## Protein content of human HEK293 cell lysate prepared on an automated microfluidic disk [1-273 of 7113]

Human HEK293 cells, an embryonic kidney-derived line transformed with adenovirus DNA, were lysed and their proteins digested on a centrifugal microfluidic disk. The disk automates protein aggregation capture: proteins are precipitated onto beads with organic solvent, washed, and digested with trypsin in a small volume before label-free DIA mass spectrometry. The study was designed to compare sample preparation methods, not to address HEK293 biology.

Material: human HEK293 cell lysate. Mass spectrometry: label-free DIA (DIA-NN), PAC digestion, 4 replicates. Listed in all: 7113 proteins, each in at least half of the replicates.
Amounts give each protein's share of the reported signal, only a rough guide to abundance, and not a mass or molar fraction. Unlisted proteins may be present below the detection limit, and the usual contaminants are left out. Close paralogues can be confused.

{"symbol": "H2BC12", "name": "Histone H2B type 1-K", "abundance (%)": 3.1}
{"symbol": "H4C1", "name": "Histone H4", "abundance (%)": 2.8}
{"symbol": "H3-3A", "name": "Histone H3.3", "abundance (%)": 2.1}
{"symbol": "HSP90AA1", "name": "Heat shock protein HSP 90-alpha", "abundance (%)": 1.6}
{"symbol": "H2BC26", "name": "Histone H2B type 3-B", "abundance (%)": 1.6}
{"symbol": "H1-2", "name": "Histone H1.2", "abundance (%)": 1.3}
{"symbol": "TUBA1C", "name": "Tubulin alpha-1C chain", "abundance (%)": 1}
{"symbol": "H1-4", "name": "Histone H1.4", "abundance (%)": 1}
{"symbol": "EEF1A1", "name": "Elongation factor 1-alpha 1", "abundance (%)": 0.93}
{"symbol": "ACTB", "name": "Actin, cytoplasmic 1", "abundance (%)": 0.92}
{"symbol": "HNRNPA2B1", "name": "Heterogeneous nuclear ribonucleoproteins A2/B1", "abundance (%)": 0.87}
{"symbol": "TUBA4A", "name": "Tubulin alpha-4A chain", "abundance (%)": 0.87}
{"symbol": "HSPA8", "name": "Heat shock cognate 71 kDa protein", "abundance (%)": 0.87}
{"symbol": "RPS27A", "name": "Ubiquitin-ribosomal protein eS31 fusion protein", "abundance (%)": 0.68}
{"symbol": "GAPDH", "name": "Glyceraldehyde-3-phosphate dehydrogenase", "abundance (%)": 0.66}
{"symbol": "HSP90AB1", "name": "Heat shock protein HSP 90-beta", "abundance (%)": 0.62}
{"symbol": "NPM1", "name": "Nucleophosmin", "abundance (%)": 0.59}
{"symbol": "HNRNPC", "name": "Heterogeneous nuclear ribonucleoproteins C1/C2", "abundance (%)": 0.5}
{"symbol": "ENO1", "name": "Alpha-enolase", "abundance (%)": 0.47}
{"symbol": "HSPA1A", "name": "Heat shock 70 kDa protein 1A", "abundance (%)": 0.47}
{"symbol": "MIF", "name": "Macrophage migration inhibitory factor", "abundance (%)": 0.44}
{"symbol": "HSPA5", "name": "Endoplasmic reticulum chaperone BiP", "abundance (%)": 0.44}
{"symbol": "TUBB", "name": "Tubulin beta chain", "abundance (%)": 0.44}
{"symbol": "NME2", "name": "Nucleoside diphosphate kinase B", "abundance (%)": 0.44}
{"symbol": "TUBB6", "name": "Tubulin beta-6 chain", "abundance (%)": 0.43}
{"symbol": "PKM", "name": "Pyruvate kinase PKM", "abundance (%)": 0.4}
{"symbol": "YWHAE", "name": "14-3-3 protein epsilon", "abundance (%)": 0.37}
{"symbol": "HNRNPA1", "name": "Heterogeneous nuclear ribonucleoprotein A1", "abundance (%)": 0.36}
{"symbol": "HNRNPU", "name": "Heterogeneous nuclear ribonucleoprotein U", "abundance (%)": 0.36}
{"symbol": "PRDX1", "name": "Peroxiredoxin-1", "abundance (%)": 0.35}
{"symbol": "EEF2", "name": "Elongation factor 2", "abundance (%)": 0.34}
{"symbol": "CKB", "name": "Creatine kinase B-type", "abundance (%)": 0.33}
{"symbol": "H2AC11", "name": "Histone H2A type 1", "abundance (%)": 0.3}
{"symbol": "PPIA", "name": "Peptidyl-prolyl cis-trans isomerase A", "abundance (%)": 0.3}
{"symbol": "TUBB4A", "name": "Tubulin beta-4A chain", "abundance (%)": 0.27}
{"symbol": "NCL", "name": "Nucleolin", "abundance (%)": 0.27}
{"symbol": "ALDOA", "name": "Fructose-bisphosphate aldolase A", "abundance (%)": 0.26}
{"symbol": "LDHA", "name": "L-lactate dehydrogenase A chain", "abundance (%)": 0.26}
{"symbol": "TPI1", "name": "Triosephosphate isomerase", "abundance (%)": 0.26}
{"symbol": "RPS28", "name": "Small ribosomal subunit protein eS28", "abundance (%)": 0.25}
{"symbol": "HSPD1", "name": "60 kDa heat shock protein, mitochondrial", "abundance (%)": 0.25}
{"symbol": "RPL29", "name": "Large ribosomal subunit protein eL29", "abundance (%)": 0.24}
{"symbol": "LDHB", "name": "L-lactate dehydrogenase B chain", "abundance (%)": 0.24}
{"symbol": "RPL6", "name": "Large ribosomal subunit protein eL6", "abundance (%)": 0.23}
{"symbol": "PARP1", "name": "Poly [ADP-ribose] polymerase 1", "abundance (%)": 0.22}
{"symbol": "TMSB10", "name": "Thymosin beta-10", "abundance (%)": 0.22}
{"symbol": "SRSF3", "name": "Serine/arginine-rich splicing factor 3", "abundance (%)": 0.22}
{"symbol": "ATP5F1A", "name": "ATP synthase F(1) complex subunit alpha, mitochondrial", "abundance (%)": 0.22}
{"symbol": "PHGDH", "name": "D-3-phosphoglycerate dehydrogenase", "abundance (%)": 0.21}
{"symbol": "HNRNPD", "name": "Heterogeneous nuclear ribonucleoprotein D0", "abundance (%)": 0.21}
{"symbol": "HSPE1", "name": "10 kDa heat shock protein, mitochondrial", "abundance (%)": 0.21}
{"symbol": "VIM", "name": "Vimentin", "abundance (%)": 0.21}
{"symbol": "RPS25", "name": "Small ribosomal subunit protein eS25", "abundance (%)": 0.2}
{"symbol": "PCNA", "name": "Proliferating cell nuclear antigen", "abundance (%)": 0.2}
{"symbol": "SOD1", "name": "Superoxide dismutase [Cu-Zn]", "abundance (%)": 0.2}
{"symbol": "RPL3", "name": "Large ribosomal subunit protein uL3", "abundance (%)": 0.2}
{"symbol": "SLC25A5", "name": "ADP/ATP translocase 2", "abundance (%)": 0.2}
{"symbol": "RPS18", "name": "Small ribosomal subunit protein uS13", "abundance (%)": 0.19}
{"symbol": "HNRNPM", "name": "Heterogeneous nuclear ribonucleoprotein M", "abundance (%)": 0.19}
{"symbol": "UBA1", "name": "Ubiquitin-like modifier-activating enzyme 1", "abundance (%)": 0.19}
{"symbol": "PGAM1", "name": "Phosphoglycerate mutase 1", "abundance (%)": 0.19}
{"symbol": "RPL4", "name": "Large ribosomal subunit protein uL4", "abundance (%)": 0.19}
{"symbol": "RPL27A", "name": "Large ribosomal subunit protein uL15", "abundance (%)": 0.19}
{"symbol": "EIF4A1", "name": "Eukaryotic initiation factor 4A-I", "abundance (%)": 0.18}
{"symbol": "RPS4X", "name": "Small ribosomal subunit protein eS4, X isoform", "abundance (%)": 0.18}
{"symbol": "PTBP1", "name": "Polypyrimidine tract-binding protein 1", "abundance (%)": 0.17}
{"symbol": "DNAJC5", "name": "DnaJ homolog subfamily C member 5", "abundance (%)": 0.17}
{"symbol": "HNRNPK", "name": "Heterogeneous nuclear ribonucleoprotein K", "abundance (%)": 0.17}
{"symbol": "RPL8", "name": "Large ribosomal subunit protein uL2", "abundance (%)": 0.17}
{"symbol": "HNRNPH1", "name": "Heterogeneous nuclear ribonucleoprotein H", "abundance (%)": 0.17}
{"symbol": "RPL5", "name": "Large ribosomal subunit protein uL18", "abundance (%)": 0.17}
{"symbol": "SIN3A", "name": "Paired amphipathic helix protein Sin3a", "abundance (%)": 0.17}
{"symbol": "EIF5A", "name": "Eukaryotic translation initiation factor 5A-1", "abundance (%)": 0.17}
{"symbol": "EIF4A3", "name": "Eukaryotic initiation factor 4A-III", "abundance (%)": 0.16}
{"symbol": "RPL12", "name": "Large ribosomal subunit protein uL11", "abundance (%)": 0.16}
{"symbol": "SFPQ", "name": "Splicing factor, proline- and glutamine-rich", "abundance (%)": 0.16}
{"symbol": "HMGB1", "name": "High mobility group protein B1", "abundance (%)": 0.16}
{"symbol": "RPLP2", "name": "Large ribosomal subunit protein P2", "abundance (%)": 0.15}
{"symbol": "ACTC1", "name": "Actin, alpha cardiac muscle 1", "abundance (%)": 0.15}
{"symbol": "PTGES3", "name": "Prostaglandin E synthase 3", "abundance (%)": 0.15}
{"symbol": "RPL11", "name": "Large ribosomal subunit protein uL5", "abundance (%)": 0.15}
{"symbol": "RPS13", "name": "Small ribosomal subunit protein uS15", "abundance (%)": 0.15}
{"symbol": "RAN", "name": "GTP-binding nuclear protein Ran", "abundance (%)": 0.15}
{"symbol": "YWHAH", "name": "14-3-3 protein eta", "abundance (%)": 0.14}
{"symbol": "RPSA", "name": "Small ribosomal subunit protein uS2", "abundance (%)": 0.14}
{"symbol": "H2AC4", "name": "Histone H2A type 1-B/E", "abundance (%)": 0.14}
{"symbol": "RPS9", "name": "Small ribosomal subunit protein uS4", "abundance (%)": 0.14}
{"symbol": "DDX17", "name": "Probable ATP-dependent RNA helicase DDX17", "abundance (%)": 0.14}
{"symbol": "ATP5F1B", "name": "ATP synthase F(1) complex subunit beta, mitochondrial", "abundance (%)": 0.14}
{"symbol": "TUBB4B", "name": "Tubulin beta-4B chain", "abundance (%)": 0.14}
{"symbol": "DCP1B", "name": "mRNA-decapping enzyme 1B", "abundance (%)": 0.14}
{"symbol": "RPL10", "name": "Large ribosomal subunit protein uL16", "abundance (%)": 0.14}
{"symbol": "RPL27", "name": "Large ribosomal subunit protein eL27", "abundance (%)": 0.14}
{"symbol": "SRSF1", "name": "Serine/arginine-rich splicing factor 1", "abundance (%)": 0.13}
{"symbol": "SRSF7", "name": "Serine/arginine-rich splicing factor 7", "abundance (%)": 0.13}
{"symbol": "RPS19", "name": "Small ribosomal subunit protein eS19", "abundance (%)": 0.13}
{"symbol": "SUMO2", "name": "Small ubiquitin-related modifier 2", "abundance (%)": 0.13}
{"symbol": "SSBP1", "name": "Single-stranded DNA-binding protein, mitochondrial", "abundance (%)": 0.13}
{"symbol": "NONO", "name": "Non-POU domain-containing octamer-binding protein", "abundance (%)": 0.13}
{"symbol": "RPL17", "name": "Large ribosomal subunit protein uL22", "abundance (%)": 0.13}
{"symbol": "TRIM28", "name": "Transcription intermediary factor 1-beta", "abundance (%)": 0.13}
{"symbol": "EEF1G", "name": "Elongation factor 1-gamma", "abundance (%)": 0.12}
{"symbol": "RPS3", "name": "Small ribosomal subunit protein uS3", "abundance (%)": 0.12}
{"symbol": "YWHAZ", "name": "14-3-3 protein zeta/delta", "abundance (%)": 0.12}
{"symbol": "SRSF2", "name": "Serine/arginine-rich splicing factor 2", "abundance (%)": 0.12}
{"symbol": "H2AC21", "name": "Histone H2A type 2-B", "abundance (%)": 0.12}
{"symbol": "RPL10A", "name": "Large ribosomal subunit protein uL1", "abundance (%)": 0.12}
{"symbol": "RPL13A", "name": "Large ribosomal subunit protein uL13", "abundance (%)": 0.12}
{"symbol": "HSPA9", "name": "Stress-70 protein, mitochondrial", "abundance (%)": 0.12}
{"symbol": "GPI", "name": "Glucose-6-phosphate isomerase", "abundance (%)": 0.12}
{"symbol": "RPS26", "name": "Small ribosomal subunit protein eS26", "abundance (%)": 0.12}
{"symbol": "HADHB", "name": "Trifunctional enzyme subunit beta, mitochondrial", "abundance (%)": 0.12}
{"symbol": "HNRNPAB", "name": "Heterogeneous nuclear ribonucleoprotein A/B", "abundance (%)": 0.12}
{"symbol": "RPS6", "name": "Small ribosomal subunit protein eS6", "abundance (%)": 0.12}
{"symbol": "RPS14", "name": "Small ribosomal subunit protein uS11", "abundance (%)": 0.12}
{"symbol": "PDIA6", "name": "Protein disulfide-isomerase A6", "abundance (%)": 0.12}
{"symbol": "RPS2", "name": "Small ribosomal subunit protein uS5", "abundance (%)": 0.11}
{"symbol": "RPL23", "name": "Large ribosomal subunit protein uL14", "abundance (%)": 0.11}
{"symbol": "RPS7", "name": "Small ribosomal subunit protein eS7", "abundance (%)": 0.11}
{"symbol": "RPL31", "name": "Large ribosomal subunit protein eL31", "abundance (%)": 0.11}
{"symbol": "PFN1", "name": "Profilin-1", "abundance (%)": 0.11}
{"symbol": "ANP32A", "name": "Acidic leucine-rich nuclear phosphoprotein 32 family member A", "abundance (%)": 0.11}
{"symbol": "RPS8", "name": "Small ribosomal subunit protein eS8", "abundance (%)": 0.11}
{"symbol": "RPL28", "name": "Large ribosomal subunit protein eL28", "abundance (%)": 0.11}
{"symbol": "ANXA5", "name": "Annexin A5", "abundance (%)": 0.11}
{"symbol": "STMN1", "name": "Stathmin", "abundance (%)": 0.11}
{"symbol": "RPS5", "name": "Small ribosomal subunit protein uS7", "abundance (%)": 0.11}
{"symbol": "RBMX", "name": "RNA-binding motif protein, X chromosome", "abundance (%)": 0.11}
{"symbol": "HNRNPL", "name": "Heterogeneous nuclear ribonucleoprotein L", "abundance (%)": 0.11}
{"symbol": "RPS3A", "name": "Small ribosomal subunit protein eS1", "abundance (%)": 0.11}
{"symbol": "CFL1", "name": "Cofilin-1", "abundance (%)": 0.11}
{"symbol": "YWHAQ", "name": "14-3-3 protein theta", "abundance (%)": 0.11}
{"symbol": "ERH", "name": "Enhancer of rudimentary homolog", "abundance (%)": 0.11}
{"symbol": "RPL36", "name": "Large ribosomal subunit protein eL36", "abundance (%)": 0.11}
{"symbol": "AHNAK2", "name": "Protein AHNAK2", "abundance (%)": 0.1}
{"symbol": "HMGN1", "name": "Non-histone chromosomal protein HMG-14", "abundance (%)": 0.1}
{"symbol": "SERBP1", "name": "SERPINE1 mRNA-binding protein 1", "abundance (%)": 0.1}
{"symbol": "PARK7", "name": "Parkinson disease protein 7", "abundance (%)": 0.1}
{"symbol": "PRDX2", "name": "Peroxiredoxin-2", "abundance (%)": 0.1}
{"symbol": "TACO1", "name": "Translational activator of cytochrome c oxidase 1", "abundance (%)": 0.1}
{"symbol": "SYNCRIP", "name": "Heterogeneous nuclear ribonucleoprotein Q", "abundance (%)": 0.1}
{"symbol": "GSTP1", "name": "Glutathione S-transferase P", "abundance (%)": 0.1}
{"symbol": "SRSF4", "name": "Serine/arginine-rich splicing factor 4", "abundance (%)": 0.1}
{"symbol": "PA2G4", "name": "Proliferation-associated protein 2G4", "abundance (%)": 0.1}
{"symbol": "RPS15A", "name": "Small ribosomal subunit protein uS8", "abundance (%)": 0.099}
{"symbol": "LMNB1", "name": "Lamin-B1", "abundance (%)": 0.099}
{"symbol": "RPL7A", "name": "Large ribosomal subunit protein eL8", "abundance (%)": 0.098}
{"symbol": "CA2", "name": "Carbonic anhydrase 2", "abundance (%)": 0.098}
{"symbol": "HMGB2", "name": "High mobility group protein B2", "abundance (%)": 0.097}
{"symbol": "FNTB", "name": "Protein farnesyltransferase subunit beta", "abundance (%)": 0.095}
{"symbol": "GLO1", "name": "Lactoylglutathione lyase", "abundance (%)": 0.095}
{"symbol": "EWSR1", "name": "RNA-binding protein EWS", "abundance (%)": 0.095}
{"symbol": "GANAB", "name": "Neutral alpha-glucosidase AB", "abundance (%)": 0.094}
{"symbol": "HSP90B1", "name": "Endoplasmin", "abundance (%)": 0.092}
{"symbol": "UCHL1", "name": "Ubiquitin carboxyl-terminal hydrolase isozyme L1", "abundance (%)": 0.092}
{"symbol": "CANX", "name": "Calnexin", "abundance (%)": 0.092}
{"symbol": "PRDX6", "name": "Peroxiredoxin-6", "abundance (%)": 0.092}
{"symbol": "KPNA3", "name": "Importin subunit alpha-4", "abundance (%)": 0.09}
{"symbol": "RPS23", "name": "Small ribosomal subunit protein uS12", "abundance (%)": 0.089}
{"symbol": "CCT2", "name": "T-complex protein 1 subunit beta", "abundance (%)": 0.089}
{"symbol": "NAP1L1", "name": "Nucleosome assembly protein 1-like 1", "abundance (%)": 0.089}
{"symbol": "FKBP1A", "name": "Peptidyl-prolyl cis-trans isomerase FKBP1A", "abundance (%)": 0.088}
{"symbol": "CCT3", "name": "T-complex protein 1 subunit gamma", "abundance (%)": 0.087}
{"symbol": "FUS", "name": "RNA-binding protein FUS", "abundance (%)": 0.087}
{"symbol": "POLR3E", "name": "DNA-directed RNA polymerase III subunit RPC5", "abundance (%)": 0.087}
{"symbol": "TKT", "name": "Transketolase", "abundance (%)": 0.086}
{"symbol": "ANP32B", "name": "Acidic leucine-rich nuclear phosphoprotein 32 family member B", "abundance (%)": 0.085}
{"symbol": "SHMT2", "name": "Serine hydroxymethyltransferase, mitochondrial", "abundance (%)": 0.085}
{"symbol": "RPS27", "name": "Small ribosomal subunit protein eS27", "abundance (%)": 0.085}
{"symbol": "TBCA", "name": "Tubulin-specific chaperone A", "abundance (%)": 0.084}
{"symbol": "CCT8", "name": "T-complex protein 1 subunit theta", "abundance (%)": 0.084}
{"symbol": "H3-7", "name": "Histone H3-7", "abundance (%)": 0.084}
{"symbol": "PGRMC1", "name": "Membrane-associated progesterone receptor component 1", "abundance (%)": 0.084}
{"symbol": "PGK1", "name": "Phosphoglycerate kinase 1", "abundance (%)": 0.084}
{"symbol": "PRDX3", "name": "Thioredoxin-dependent peroxide reductase, mitochondrial", "abundance (%)": 0.084}
{"symbol": "SNRPD2", "name": "Small nuclear ribonucleoprotein Sm D2", "abundance (%)": 0.083}
{"symbol": "SNRPGP15", "name": "Putative small nuclear ribonucleoprotein G-like protein 15", "abundance (%)": 0.082}
{"symbol": "RPL23A", "name": "Large ribosomal subunit protein uL23", "abundance (%)": 0.082}
{"symbol": "MDH2", "name": "Malate dehydrogenase, mitochondrial", "abundance (%)": 0.082}
{"symbol": "NACA", "name": "Nascent polypeptide-associated complex subunit alpha, muscle-specific form", "abundance (%)": 0.081}
{"symbol": "RPL26", "name": "Large ribosomal subunit protein uL24", "abundance (%)": 0.081}
{"symbol": "TPM3", "name": "Tropomyosin alpha-3 chain", "abundance (%)": 0.081}
{"symbol": "TRAP1", "name": "Heat shock protein 75 kDa, mitochondrial", "abundance (%)": 0.08}
{"symbol": "RPS21", "name": "Small ribosomal subunit protein eS21", "abundance (%)": 0.08}
{"symbol": "RPL13", "name": "Large ribosomal subunit protein eL13", "abundance (%)": 0.08}
{"symbol": "MTHFD1", "name": "C-1-tetrahydrofolate synthase, cytoplasmic", "abundance (%)": 0.079}
{"symbol": "XRCC6", "name": "X-ray repair cross-complementing protein 6", "abundance (%)": 0.078}
{"symbol": "UBE2N", "name": "Ubiquitin-conjugating enzyme E2 N", "abundance (%)": 0.078}
{"symbol": "SET", "name": "Protein SET", "abundance (%)": 0.078}
{"symbol": "STIP1", "name": "Stress-induced-phosphoprotein 1", "abundance (%)": 0.077}
{"symbol": "RPL39", "name": "Large ribosomal subunit protein eL39", "abundance (%)": 0.077}
{"symbol": "HINT1", "name": "Adenosine 5'-monophosphoramidase HINT1", "abundance (%)": 0.077}
{"symbol": "EEF1D", "name": "Elongation factor 1-delta", "abundance (%)": 0.077}
{"symbol": "RPL7", "name": "Large ribosomal subunit protein uL30", "abundance (%)": 0.077}
{"symbol": "TMPO", "name": "Lamina-associated polypeptide 2, isoform alpha", "abundance (%)": 0.076}
{"symbol": "PEBP1", "name": "Phosphatidylethanolamine-binding protein 1", "abundance (%)": 0.075}
{"symbol": "YBX1", "name": "Y-box-binding protein 1", "abundance (%)": 0.075}
{"symbol": "RPS11", "name": "Small ribosomal subunit protein uS17", "abundance (%)": 0.075}
{"symbol": "EEF1B2", "name": "Elongation factor 1-beta", "abundance (%)": 0.075}
{"symbol": "EML4", "name": "Echinoderm microtubule-associated protein-like 4", "abundance (%)": 0.074}
{"symbol": "RPL18", "name": "Large ribosomal subunit protein eL18", "abundance (%)": 0.074}
{"symbol": "CACYBP", "name": "Calcyclin-binding protein", "abundance (%)": 0.074}
{"symbol": "RANBP1", "name": "Ran-specific GTPase-activating protein", "abundance (%)": 0.073}
{"symbol": "AKR1A1", "name": "Aldo-keto reductase family 1 member A1", "abundance (%)": 0.072}
{"symbol": "PTMA", "name": "Prothymosin alpha", "abundance (%)": 0.072}
{"symbol": "PHB2", "name": "Prohibitin-2", "abundance (%)": 0.072}
{"symbol": "BSG", "name": "Basigin", "abundance (%)": 0.071}
{"symbol": "RPS20", "name": "Small ribosomal subunit protein uS10", "abundance (%)": 0.071}
{"symbol": "ALYREF", "name": "THO complex subunit 4", "abundance (%)": 0.071}
{"symbol": "PDIA3", "name": "Protein disulfide-isomerase A3", "abundance (%)": 0.071}
{"symbol": "TAGLN2", "name": "Transgelin-2", "abundance (%)": 0.07}
{"symbol": "KHDRBS1", "name": "KH domain-containing, RNA-binding, signal transduction-associated protein 1", "abundance (%)": 0.07}
{"symbol": "MATR3", "name": "Matrin-3", "abundance (%)": 0.07}
{"symbol": "DDX39B", "name": "Spliceosome RNA helicase DDX39B", "abundance (%)": 0.069}
{"symbol": "TXN", "name": "Thioredoxin", "abundance (%)": 0.069}
{"symbol": "KPNB1", "name": "Importin subunit beta-1", "abundance (%)": 0.069}
{"symbol": "VCP", "name": "Transitional endoplasmic reticulum ATPase", "abundance (%)": 0.069}
{"symbol": "NUCKS1", "name": "Nuclear ubiquitous casein and cyclin-dependent kinase substrate 1", "abundance (%)": 0.068}
{"symbol": "ATP1A1", "name": "Sodium/potassium-transporting ATPase subunit alpha-1", "abundance (%)": 0.068}
{"symbol": "HEATR1", "name": "HEAT repeat-containing protein 1", "abundance (%)": 0.068}
{"symbol": "TCP1", "name": "T-complex protein 1 subunit alpha", "abundance (%)": 0.068}
{"symbol": "PPA1", "name": "Inorganic pyrophosphatase", "abundance (%)": 0.067}
{"symbol": "PHACTR4", "name": "Phosphatase and actin regulator 4", "abundance (%)": 0.067}
{"symbol": "RPL30", "name": "Large ribosomal subunit protein eL30", "abundance (%)": 0.067}
{"symbol": "DHX9", "name": "ATP-dependent RNA helicase A", "abundance (%)": 0.066}
{"symbol": "IGF2BP1", "name": "Insulin-like growth factor 2 mRNA-binding protein 1", "abundance (%)": 0.066}
{"symbol": "PCBP1", "name": "Poly(rC)-binding protein 1", "abundance (%)": 0.065}
{"symbol": "SRP9", "name": "Signal recognition particle 9 kDa protein", "abundance (%)": 0.065}
{"symbol": "APRT", "name": "Adenine phosphoribosyltransferase", "abundance (%)": 0.065}
{"symbol": "CS", "name": "Citrate synthase, mitochondrial", "abundance (%)": 0.064}
{"symbol": "RPL35A", "name": "Large ribosomal subunit protein eL33", "abundance (%)": 0.064}
{"symbol": "XRCC5", "name": "X-ray repair cross-complementing protein 5", "abundance (%)": 0.063}
{"symbol": "MARS1", "name": "Methionine--tRNA ligase, cytoplasmic", "abundance (%)": 0.063}
{"symbol": "HNRNPF", "name": "Heterogeneous nuclear ribonucleoprotein F", "abundance (%)": 0.063}
{"symbol": "RPL15", "name": "Large ribosomal subunit protein eL15", "abundance (%)": 0.063}
{"symbol": "AVEN", "name": "Cell death regulator Aven", "abundance (%)": 0.062}
{"symbol": "PCBP2", "name": "Poly(rC)-binding protein 2", "abundance (%)": 0.062}
{"symbol": "RPL22", "name": "Large ribosomal subunit protein eL22", "abundance (%)": 0.062}
{"symbol": "RCC2", "name": "Protein RCC2", "abundance (%)": 0.061}
{"symbol": "ILF3", "name": "Interleukin enhancer-binding factor 3", "abundance (%)": 0.061}
{"symbol": "HNRNPDL", "name": "Heterogeneous nuclear ribonucleoprotein D-like", "abundance (%)": 0.06}
{"symbol": "SRSF9", "name": "Serine/arginine-rich splicing factor 9", "abundance (%)": 0.06}
{"symbol": "FUBP1", "name": "Far upstream element-binding protein 1", "abundance (%)": 0.06}
{"symbol": "TUFM", "name": "Elongation factor Tu, mitochondrial", "abundance (%)": 0.06}
{"symbol": "AHCY", "name": "Adenosylhomocysteinase", "abundance (%)": 0.06}
{"symbol": "RPL19", "name": "Large ribosomal subunit protein eL19", "abundance (%)": 0.059}
{"symbol": "GSTO1", "name": "Glutathione S-transferase omega-1", "abundance (%)": 0.059}
{"symbol": "NASP", "name": "Nuclear autoantigenic sperm protein", "abundance (%)": 0.059}
{"symbol": "SLC25A3", "name": "Solute carrier family 25 member 3", "abundance (%)": 0.059}
{"symbol": "C1QBP", "name": "Complement component 1 Q subcomponent-binding protein, mitochondrial", "abundance (%)": 0.058}
{"symbol": "HMGB3", "name": "High mobility group protein B3", "abundance (%)": 0.058}
{"symbol": "RPL32", "name": "Large ribosomal subunit protein eL32", "abundance (%)": 0.058}
{"symbol": "PHB1", "name": "Prohibitin 1", "abundance (%)": 0.058}
{"symbol": "PPIB", "name": "Peptidyl-prolyl cis-trans isomerase B", "abundance (%)": 0.058}
{"symbol": "RPS24", "name": "Small ribosomal subunit protein eS24", "abundance (%)": 0.057}
{"symbol": "YARS1", "name": "Tyrosine--tRNA ligase, cytoplasmic", "abundance (%)": 0.057}
{"symbol": "RBBP4", "name": "Histone-binding protein RBBP4", "abundance (%)": 0.057}
{"symbol": "CCT4", "name": "T-complex protein 1 subunit delta", "abundance (%)": 0.057}
{"symbol": "ASNS", "name": "Asparagine synthetase [glutamine-hydrolyzing]", "abundance (%)": 0.057}
{"symbol": "SNRPB", "name": "Small nuclear ribonucleoprotein-associated proteins B and B'", "abundance (%)": 0.057}
{"symbol": "SLC25A20", "name": "Mitochondrial carnitine/acylcarnitine carrier protein", "abundance (%)": 0.057}
{"symbol": "RPL14", "name": "Large ribosomal subunit protein eL14", "abundance (%)": 0.057}
{"symbol": "RBM14", "name": "RNA-binding protein 14", "abundance (%)": 0.056}
{"symbol": "RSL1D1", "name": "Ribosomal L1 domain-containing protein 1", "abundance (%)": 0.056}
{"symbol": "ELAVL1", "name": "ELAV-like protein 1", "abundance (%)": 0.055}
{"symbol": "PABPC1", "name": "Polyadenylate-binding protein 1", "abundance (%)": 0.055}
{"symbol": "CCT6A", "name": "T-complex protein 1 subunit zeta", "abundance (%)": 0.055}
{"symbol": "ARHGDIA", "name": "Rho GDP-dissociation inhibitor 1", "abundance (%)": 0.055}
{"symbol": "NCBP3", "name": "Nuclear cap-binding protein subunit 3", "abundance (%)": 0.055}
{"symbol": "RBM8A", "name": "RNA-binding protein 8A", "abundance (%)": 0.055}
{"symbol": "RPS29", "name": "Small ribosomal subunit protein uS14", "abundance (%)": 0.055}
{"symbol": "LRRC59", "name": "Leucine-rich repeat-containing protein 59", "abundance (%)": 0.054}
{"symbol": "RPL24", "name": "Large ribosomal subunit protein eL24", "abundance (%)": 0.054}

Histones lead the list, with H2B, H4 and H3.3 on top. Because histone variants share many peptides, the split of signal among individual variants is uncertain. Below them sit the usual abundant cellular proteins: HSP90 and HSP70 chaperones, tubulins, actin, EEF1A1, hnRNPs and glycolytic enzymes such as GAPDH, ENO1, PKM, ALDOA, LDHA and TPI1; brain-type creatine kinase (CKB) is also prominent, which fits the neuronal-like features of this line.